# Rattus norvegicus Supt5h – Transcription elongation factor SPT5 [E9PTB2]

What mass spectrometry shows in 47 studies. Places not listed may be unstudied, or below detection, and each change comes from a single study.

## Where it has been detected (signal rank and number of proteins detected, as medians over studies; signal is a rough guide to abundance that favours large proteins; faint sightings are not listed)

cultured neuronal cells  no. 390 of 6300 (1 study)
heart primordium  no. 640 of 7200 (1 study)
thymus  no. 540 of 3800 (1 study)
primitive heart tube  no. 890 of 7100 (1 study)
INS-1 cells  no. 770 of 5000 (1 study)
spermatocytes  no. 730 of 4300 (1 study)
neurointermediate lobe of pituitary  no. 1000 of 7400 (2 studies, 920 to 1100)
spermatids  no. 880 of 4200 (1 study)
astrocytes  no. 850 of 3700 (1 study)
R28 cells  no. 1000 of 4200 (1 study)
oligodendrocyte precursor cells  no. 1100 of 3400 (1 study)
left atrium  no. 1500 of 5600 (1 study)
right atrium  no. 1600 of 5700 (1 study)
Sertoli cells  no. 1500 of 4400 (1 study)
submandibular gland  no. 1600 of 4700 (1 study)
frontal cortex  no. 1800 of 5800 (2 studies, 1700 to 1900)
INS-1E cells  no. 2400 of 10000 (1 study)
left ventricle  no. 1800 of 5400 (1 study)
right ventricle  no. 1800 of 5300 (1 study)
prostate  no. 1500 of 3900 (1 study)
testis  no. 1600 of 4400 (2 studies, 1400 to 1900)
NR8383 cells  no. 2100 of 6000 (1 study)
PC12 cells  no. 1700 of 3700 (2 studies)
lung  no. 2600 of 7600 (2 studies)
skeletal muscle  no. 1700 of 3400 (1 study)
cardiomyocytes  no. 2100 of 4700 (2 studies, 1700 to 2500)
heart  no. 2300 of 5700 (2 studies, 2200 to 2400)
liver  no. 2000 of 3600 (6 studies, 1200 to 2400)
cortical neurons  no. 2300 of 4700 (1 study)
RCS cells  no. 2200 of 3400 (1 study)
hippocampus  no. 3500 of 8500 (2 studies, 2600 to 4300)
atrial cardiomyocytes  no. 2500 of 4400 (1 study)
heart left ventricle  no. 2200 of 3300 (1 study)
kidney  no. 3100 of 6500 (2 studies)
glomerulus  no. 3000 of 6200 (1 study)
brain  no. 3100 of 6100 (2 studies, 1900 to 4300)
medial prefrontal cortex  no. 2700 of 4500 (1 study)
bone marrow mesenchymal stromal cells  no. 3600 of 7300 (1 study)
spinal cord  no. 3500 of 6700 (2 studies, 3300 to 3600)
kidney tubules  no. 3400 of 5900 (1 study)
cerebellum molecular layer  no. 3400 of 5100 (1 study)

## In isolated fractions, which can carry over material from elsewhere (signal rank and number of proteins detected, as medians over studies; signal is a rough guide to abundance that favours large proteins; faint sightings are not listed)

INS-1E cells, nucleus  no. 1400 of 9300 (1 study)
INS-1E cells, membranes  no. 2700 of 9300 (1 study)

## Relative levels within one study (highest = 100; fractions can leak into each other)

testis 100, skeletal muscle 61, lung 39, kidney 30
fractions of INS-1E cells: nucleus 100, cytoplasm 36, whole 33, membranes 24

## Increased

3 days of differentiation vs undifferentiated myoblasts, in membrane-enriched fraction of rat L6 myoblast cell line differentiated into myotubes: 1.3x (n=3)
7-day myotubes vs undifferentiated myoblasts, in membrane-enriched fraction of rat L6 myoblast cell line differentiated into myotubes: 1.5x (n=3)

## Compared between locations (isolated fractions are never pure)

membrane fraction vs total lysate, in Rattus norvegicus INS-1E cells: 1.6x lower (n=3)
nucleus vs total lysate, in Rattus norvegicus INS-1E cells: 2.7x higher (n=3)
leg muscle vs kidney, in Rattus norvegicus: 2.2x higher (n=4)
testis vs kidney, in Rattus norvegicus: 3.5x higher (n=4)